Title: LSM3 – U6 snRNA-associated Sm-like protein LSm3 in Homo sapiens (entries 1 to 253 of 760)

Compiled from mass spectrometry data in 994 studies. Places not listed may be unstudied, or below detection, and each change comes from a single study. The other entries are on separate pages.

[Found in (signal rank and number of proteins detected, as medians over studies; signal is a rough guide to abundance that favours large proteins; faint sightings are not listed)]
  IMR-90 cells	rank 27 of 7500 (1 study)
  medulloblastoma tumor	rank 150 of 8300 (1 study)
  HaCaT cells	rank 210 of 8400 (3 studies, 69 to 3000)
  blastocyst	rank 190 of 5800 (1 study)
  germinal vesicle oocytes	rank 210 of 6000 (1 study)
  stem cell-derived islets	rank 190 of 4700 (1 study)
  VL-17A cells	rank 230 of 6100 (1 study)
  2-cell embryo	rank 230 of 6100 (1 study)
  jejunal enteroids	rank 250 of 6700 (1 study)
  chronic lymphocytic leukemia cells	rank 210 of 4000 (2 studies, 60 to 350)
  melanoma tumor	rank 180 of 2700 (1 study)
  MDA-MB-415 cells	rank 220 of 4000 (1 study)
  Flp-In T-REx 293 cells	rank 330 of 8300 (1 study)
  iPSC-derived dopaminergic neurons	rank 350 of 8800 (1 study)
  IGROV1 cells	rank 290 of 5200 (1 study)
  double-positive cells	rank 310 of 5800 (1 study)
  OPM-2 cells	rank 390 of 8100 (1 study)
  medial ganglionic eminence	rank 120 of 760 (1 study)
  LP-1 cells	rank 410 of 8100 (1 study)
  neurons	rank 350 of 5800 (1 study)
  HD-MB03 cells	rank 320 of 4300 (2 studies, 100 to 530)
  ES-2 cells	rank 340 of 4800 (1 study)
  jejunal mucosa	rank 390 of 6400 (1 study)
  T24 cells	rank 380 of 6100 (2 studies, 180 to 580)
  pluripotent stem cells	rank 380 of 5600 (1 study)
  H1299 cells	rank 400 of 5900 (2 studies, 380 to 420)
  dorsal subventricular zone	rank 150 of 770 (1 study)
  rectal cancer	rank 340 of 4000 (1 study)
  SK-N-BE(2)-C cells	rank 380 of 4700 (1 study)
  iPSC-derived midbrain progenitor cells	rank 450 of 6700 (1 study)
  CHME3 cells	rank 350 of 3800 (1 study)
  BEAS-2B cells	rank 410 of 5100 (2 studies, 370 to 440)
  mobilized peripheral blood CD34+ cells	rank 520 of 8300 (1 study)
  endothelial colony forming cells	rank 530 of 8300 (1 study)
  HK-2 cells	rank 400 of 4600 (2 studies, 180 to 630)
  HEK293 Flp-In cells	rank 550 of 8400 (1 study)
  medulloblastoma	rank 530 of 7700 (2 studies, 140 to 920)
  lateral ganglionic eminence	rank 170 of 770 (1 study)
  cerebellar white matter	rank 180 of 890 (1 study)
  BT-474 cells	rank 480 of 6100 (3 studies, 420 to 2500)
  pancreatic islets	rank 520 of 6900 (1 study)
  brain endothelial cells	rank 580 of 8500 (1 study)
  EA.hy926 cells	rank 560 of 7900 (2 studies, 440 to 680)
  aortic endothelial cells	rank 590 of 8600 (1 study)
  HSC-6 cells	rank 380 of 3200 (1 study)
  striatum	rank 190 of 840 (1 study)
  KM12 cells	rank 550 of 6700 (1 study)
  JHOC-5 cells	rank 560 of 6900 (2 studies, 380 to 750)
  iPSC-derived midbrain dopaminergic neurons	rank 560 of 6800 (2 studies, 240 to 880)
  AGS cells	rank 500 of 5300 (3 studies, 480 to 810)
  cerebellar cortex	rank 200 of 790 (1 study)
  telencephalic organoids	rank 550 of 5900 (1 study)
  skin tumor	rank 580 of 6500 (1 study)
  endometrium	rank 450 of 4000 (1 study)
  liver endothelial cells	rank 660 of 8400 (1 study)
  iPSC-derived cardiomyocyte differentiation culture	rank 480 of 4400 (1 study)
  OVSAHO cells	rank 510 of 5000 (1 study)
  melanoma	rank 620 of 7300 (3 studies, 420 to 5100)
  lung adenocarcinoma cells	rank 550 of 5600 (3 studies, 380 to 640)
  jejunal enterocytes	rank 580 of 6200 (1 study)
  cholangiocytes	rank 640 of 7500 (1 study)
  KURAMOCHI cells	rank 530 of 5100 (1 study)
  cardiac endothelial cells	rank 690 of 8400 (1 study)
  A2780 cells	rank 590 of 6100 (4 studies, 270 to 1300)
  subplate	rank 220 of 830 (1 study)
  HEK293A cells	rank 510 of 4400 (1 study)
  skin organoid epidermis	rank 650 of 7100 (1 study)
  NIH:OVCAR-3 cells	rank 540 of 4900 (1 study)
  vertebra	rank 590 of 5700 (1 study)
  kidney organoids	rank 480 of 3500 (1 study)
  duodenum	rank 330 of 1500 (1 study)
  MEG-01 cells	rank 740 of 7300 (2 studies, 580 to 900)
  hESC-derived organoids	rank 740 of 7200 (1 study)
  skull	rank 570 of 4200 (2 studies, 270 to 870)
  exocrine pancreas	rank 670 of 5800 (2 studies, 640 to 700)
  colorectal adenoma	rank 640 of 5200 (2 studies, 400 to 880)
  blood outgrowth endothelial cells	rank 810 of 8300 (1 study)
  MV4-11 cells	rank 710 of 6300 (6 studies, 280 to 2300)
  RMG-1 cells	rank 450 of 2500 (1 study)
  THP-1 macrophages	rank 520 of 3400 (6 studies, 290 to 1700)
  kidney endothelial cells	rank 830 of 8500 (1 study)
  lung endothelial cells	rank 840 of 8500 (1 study)
  pancreas	rank 720 of 6200 (3 studies, 330 to 2200)
  QBI-293 cells	rank 790 of 7000 (1 study)
  Jurkat cells	rank 760 of 6500 (15 studies, middle half 410 to 2000)
  SCC-25 cells	rank 540 of 3300 (1 study)
  teratoma	rank 560 of 3400 (1 study)
  IMR-32 cells	rank 540 of 3200 (1 study)
  circulating osteoprogenitor cells	rank 520 of 2900 (1 study)
  CD4+ T cells	rank 710 of 5200 (4 studies, 380 to 1100)
  spinal cord	rank 280 of 820 (1 study)
  iPSC-derived macrophages	rank 800 of 6400 (2 studies, 670 to 940)
  CaOV3 cells	rank 710 of 5000 (1 study)
  SK-BR-3 cells	rank 690 of 4500 (2 studies, 270 to 1100)
  neural stem cells	rank 950 of 8400 (2 studies, 420 to 1500)
  SW1463 cells	rank 970 of 8600 (1 study)
  neural progenitor cells	rank 850 of 6500 (4 studies, 410 to 4300)
  articular chondrocytes	rank 890 of 7200 (1 study)
  H441 cells	rank 770 of 5400 (2 studies, 450 to 1100)
  HCC1937 cells	rank 670 of 4100 (1 study)
  HEL cells	rank 790 of 5500 (1 study)
  RCC4 cells	rank 850 of 6300 (1 study)
  brainstem organoids	rank 590 of 3000 (1 study)
  stratum corneum	rank 640 of 3500 (1 study)
  colon organoids	rank 750 of 4800 (2 studies, 680 to 820)
  Flp-In 293 cells	rank 960 of 7700 (1 study)
  iPSC-derived cardiomyocytes	rank 890 of 6400 (4 studies, 400 to 1600)
  leukemic stem/progenitor cells	rank 990 of 7800 (1 study)
  Huh7 cells (Homo sapiens with Dengue virus)	rank 480 of 1800 (1 study)
  Huh7 xenograft tumor (Homo sapiens with Mus musculus)	rank 750 of 4400 (1 study)
  pelvis	rank 850 of 5400 (1 study)
  bone marrow	rank 730 of 3800 (2 studies, 340 to 1100)
  epidermis of skin equivalent	rank 720 of 3700 (1 study)
  NCI-H292 cells	rank 530 of 2000 (1 study)
  hepatocyte-like cells	rank 680 of 3300 (1 study)
  AC16 cells	rank 960 of 6500 (2 studies, 500 to 1400)
  hepatic progenitor cells	rank 690 of 3400 (1 study)
  PSN1 cells	rank 1100 of 8900 (1 study)
  SK-N-BE(2) cells	rank 980 of 6600 (2 studies, 170 to 1800)
  aortic smooth muscle cells	rank 880 of 5300 (1 study)
  peripheral blood AML blasts	rank 910 of 5500 (1 study)
  143B cells	rank 830 of 4500 (1 study)
  Huh7 cells (Homo sapiens with Zika virus)	rank 520 of 1800 (1 study)
  ChiPS4 cells	rank 770 of 3900 (1 study)
  transplanted colon organoids	rank 850 of 4700 (1 study)
  U-87 MG cells	rank 1100 of 7400 (3 studies, 520 to 2700)
  HL-60 cells	rank 920 of 5400 (3 studies, 340 to 3300)
  NCI-H23 cells	rank 930 of 5400 (2 studies, 810 to 1000)
  ReN-derived astrocytes	rank 610 of 2300 (1 study)
  HepG2 cells	rank 1000 of 6700 (15 studies, middle half 720 to 1900)
  coronary artery endothelial cells	rank 880 of 4700 (3 studies, 320 to 1900)
  triple-negative breast cancer cells	rank 610 of 2300 (1 study)
  HEK293 cells	rank 1000 of 6000 (40 studies, middle half 700 to 1600)
  EGI-1 cells	rank 990 of 5800 (1 study)
  ovary	rank 790 of 3600 (2 studies, 680 to 900)
  HCT-15 cells	rank 1000 of 5900 (2 studies, 350 to 1700)
  Huh7 cells (Homo sapiens with Poliovirus)	rank 560 of 1800 (1 study)
  HEK293T cells	rank 1000 of 5600 (37 studies, middle half 550 to 1700)
  AML cells	rank 1100 of 6000 (3 studies, 850 to 1800)
  dermal interstitial fluid	rank 490 of 1300 (1 study)
  A431 cells	rank 1200 of 7900 (3 studies, 460 to 2400)
  frontal lobe	rank 750 of 3000 (1 study)
  HT-29 cells	rank 1300 of 8300 (4 studies, 720 to 2200)
  thyroid gland	rank 880 of 4000 (3 studies, 690 to 1500)
  peripheral blood leukemia cells	rank 1100 of 5600 (3 studies, 990 to 1400)
  MOLM-13 cells	rank 1100 of 5800 (3 studies, 960 to 1900)
  embryonic stem cells	rank 1200 of 7100 (6 studies, 310 to 4200)
  tonsil	rank 660 of 2200 (1 study)
  RPMI-8226 cells	rank 1000 of 4900 (3 studies, 600 to 3000)
  glioblastoma cells	rank 1200 of 6400 (5 studies, 540 to 4500)
  platelets	rank 890 of 3800 (2 studies, 880 to 890)
  colon goblet cells	rank 1200 of 6800 (1 study)
  Ramos cells	rank 960 of 4300 (4 studies, 670 to 2400)
  BeWo b30 cells	rank 940 of 4000 (1 study)
  meninges	rank 820 of 3100 (1 study)
  naive T cells	rank 1100 of 5400 (1 study)
  SH-SY5Y cells	rank 1300 of 7500 (11 studies, middle half 490 to 1700)
  brain microvascular endothelial cells	rank 1100 of 4900 (5 studies, 580 to 1200)
  SUP-T1 cells	rank 790 of 2700 (2 studies, 290 to 1300)
  CD8+ CAR-T cells	rank 1200 of 6400 (1 study)
  cerebral organoids	rank 1100 of 5400 (9 studies, middle half 1000 to 1400)
  THP-1 cells	rank 1100 of 4600 (14 studies, middle half 740 to 1400)
  K562 cells	rank 1200 of 6200 (20 studies, middle half 480 to 2200)
  HFF-1 cells	rank 1300 of 7200 (2 studies, 800 to 1900)
  CD3+ T cells	rank 880 of 3100 (1 study)
  gingival crevicular fluid	rank 480 of 880 (1 study)
  conventional CD4+ T cells	rank 870 of 3000 (1 study)
  peripheral blood leukocytes	rank 1000 of 4100 (1 study)
  22Rv1 cells	rank 1200 of 5200 (7 studies, 270 to 1900)
  MUTZ-3 cells	rank 1000 of 4200 (1 study)
  breast	rank 1000 of 3900 (4 studies, 510 to 3500)
  BT-20 cells	rank 1000 of 4000 (1 study)
  gastric tumor tissue immune cells	rank 660 of 1600 (1 study)
  iPSC-derived neurons	rank 1400 of 6900 (5 studies, 480 to 4200)
  adrenal gland	rank 1300 of 6300 (3 studies, 400 to 2600)
  prostate cancer cells	rank 1500 of 8400 (2 studies, 660 to 2400)
  BJ-5ta cells	rank 1300 of 6400 (1 study)
  regulatory T cells	rank 920 of 3100 (1 study)
  OV81.2 cells	rank 1400 of 7200 (1 study)
  kidney tubules	rank 1200 of 5000 (1 study)
  breast tumor	rank 1100 of 4100 (7 studies, 400 to 3200)
  umbilical vein endothelial cells	rank 1200 of 5400 (5 studies, 910 to 1500)
  fibroblasts	rank 1200 of 4700 (3 studies, 640 to 1900)
  EBC-1 cells	rank 1200 of 5000 (2 studies, 910 to 1500)
  monocyte-derived macrophages	rank 1300 of 5700 (6 studies, 600 to 2500)
  PANC-1 and stellate cell co-culture	rank 800 of 2200 (1 study)
  aortic valve	rank 1100 of 3800 (1 study)
  iPSC-derived astrocytes	rank 1400 of 6800 (2 studies, 470 to 2300)
  astrocytes	rank 970 of 3200 (2 studies, 940 to 1000)
  SW620 cells	rank 1400 of 6500 (5 studies, 1300 to 3200)
  Huh7 cells	rank 1500 of 7300 (10 studies, middle half 650 to 2200)
  induced pluripotent stem cells	rank 1500 of 7200 (17 studies, middle half 650 to 2300)
  patient-derived glioblastoma cells	rank 1100 of 4100 (1 study)
  HT-1080 cells	rank 1200 of 5000 (3 studies, 590 to 2000)
  Panc-1 cells	rank 1300 of 5300 (7 studies, 750 to 2800)
  Mast97 cells	rank 1600 of 8700 (1 study)
  CD8+ T cells	rank 930 of 2800 (2 studies, 550 to 1300)
  prostate	rank 890 of 2500 (3 studies, 520 to 1700)
  MAST109 cells	rank 1700 of 8700 (1 study)
  brain	rank 1200 of 4700 (3 studies, 830 to 2600)
  sperm	rank 1300 of 5000 (3 studies, 750 to 2300)
  esophagus	rank 1400 of 5800 (3 studies, 900 to 3600)
  KCNR cells	rank 1700 of 8700 (1 study)
  SaOS-2 cells	rank 1300 of 5400 (2 studies, 100 to 2600)
  HAP1 cells	rank 1500 of 7100 (11 studies, middle half 1300 to 2700)
  RD cells	rank 1600 of 7700 (2 studies, 1200 to 2000)
  AML blasts	rank 1400 of 5800 (2 studies)
  umbilical cord blood	rank 860 of 2200 (1 study)
  MCF7 cells	rank 1200 of 4600 (25 studies, middle half 740 to 2500)
  lung alveoli	rank 760 of 1700 (1 study)
  T-ALL cells	rank 1600 of 7500 (1 study)
  high-grade glioma	rank 1100 of 3500 (2 studies, 610 to 1600)
  PC-3 cells	rank 1600 of 7500 (5 studies, 980 to 2500)
  HUVEC	rank 1600 of 7500 (4 studies, 610 to 2900)
  anus	rank 950 of 2600 (1 study)
  induced neurons	rank 1600 of 7000 (4 studies, 580 to 3200)
  LNCaP cells	rank 1300 of 5000 (4 studies, 1000 to 2000)
  MelJuSo cells	rank 1300 of 5000 (2 studies, 670 to 2000)
  SK-OV-3 cells	rank 1000 of 2900 (5 studies, 600 to 2300)
  MIA PaCa-2 cells	rank 1400 of 5200 (10 studies, middle half 1100 to 3300)
  NCI-H1650 cells	rank 1100 of 3300 (1 study)
  MM.1S cells	rank 1500 of 5900 (7 studies, 710 to 5000)
  HUVEC-CS cells	rank 1500 of 5900 (1 study)
  OV231 cells	rank 1600 of 7200 (1 study)
  trigeminal ganglion	rank 920 of 2300 (1 study)
  pelvis bone marrow	rank 1400 of 5500 (1 study)
  Huh-7 Lunet cells	rank 1000 of 2700 (1 study)
  sonicate fluid	rank 620 of 1000 (1 study)
  H460 cells	rank 1100 of 3000 (1 study)
  U251 cells	rank 1500 of 5400 (3 studies, 1200 to 2800)
  placenta	rank 880 of 2000 (2 studies, 870 to 900)
  LS180 cells	rank 2100 of 11000 (1 study)
  Burkitt lymphoma tumor	rank 1400 of 4900 (1 study)
  semen	rank 840 of 1800 (1 study)
  choroid plexus organoids	rank 1600 of 6300 (1 study)
  cardiac organoids	rank 1400 of 5200 (2 studies, 1100 to 1800)
  thyroid	rank 940 of 2200 (1 study)
  pheochromocytoma cells	rank 1200 of 3600 (1 study)
  dental pulp stem cells	rank 1300 of 4400 (1 study)
  A1847 cells	rank 1300 of 4400 (1 study)
  tumor interstitial fluid	rank 960 of 2200 (1 study)
  H4 cells	rank 1500 of 5100 (1 study)
  MKL-1 cells (Homo sapiens with Merkel cell polyomavirus)	rank 1300 of 3900 (1 study)
  fibroblastic foci	rank 740 of 1300 (1 study)
  H1792 cells	rank 1100 of 2900 (1 study)
  OMM2.5 cells	rank 1200 of 3400 (1 study)
  H9 embryonic stem cells	rank 1400 of 4600 (1 study)
  thymus	rank 1100 of 3100 (1 study)
  786-O cells	rank 840 of 1600 (1 study)
  MDA-MB-436 cells	rank 850 of 1600 (1 study)
  T-REx-293 cells	rank 2000 of 8900 (1 study)
  monocytes	rank 1200 of 3000 (3 studies, 1100 to 2000)
  SeAx cells	rank 1200 of 3500 (1 study)